**Trypanosoma cruzi C4B63_235g10 (Transmembrane protein)**

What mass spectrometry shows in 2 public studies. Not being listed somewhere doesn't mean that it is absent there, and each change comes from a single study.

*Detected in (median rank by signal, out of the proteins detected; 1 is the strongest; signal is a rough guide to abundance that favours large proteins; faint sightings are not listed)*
  trypomastigotes | rank 1400 of 2300 (1 study)
  cultured cells | rank 1900 of 3200 (1 study)

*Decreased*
  metacyclic trypomastigotes vs epimastigotes [Trypanosoma cruzi Sylvio X10 metacyclic trypomastigotes purified from culture vs Trypanosoma cruzi Sylvio X10 epimastigotes from axenic culture]: 3.6× (n=4)
  amastigotes vs epimastigotes [Trypanosoma cruzi Sylvio X10 amastigotes purified from infected H9-C2 cardiomyocyte cultures vs Trypanosoma cruzi Sylvio X10 epimastigotes from axenic culture]: 2.4× (n=4)